Title: Gallus gallus SRP9 (Signal recognition particle 9 kDa protein)

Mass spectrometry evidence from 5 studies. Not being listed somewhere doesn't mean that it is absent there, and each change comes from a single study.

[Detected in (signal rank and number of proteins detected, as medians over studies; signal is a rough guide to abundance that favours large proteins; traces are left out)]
chondrogenic micromass culture  #1400 of 5900 (1 study)
liver  #1700 of 5300 (1 study)
DT40 cells  #2900 of 5100 (2 studies, 2500 to 3300)
brain  #3800 of 6300 (1 study)

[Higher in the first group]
chondrogenic micromass cultures from chicken embryonic limb bud chondroprogenitor cells | day 15 vs day 1 of chondrogenic culture | 2.2x (n=3)
chondrogenic micromass cultures from chicken embryonic limb bud chondroprogenitor cells | day 6 vs day 1 of chondrogenic culture | 1.6x (n=3)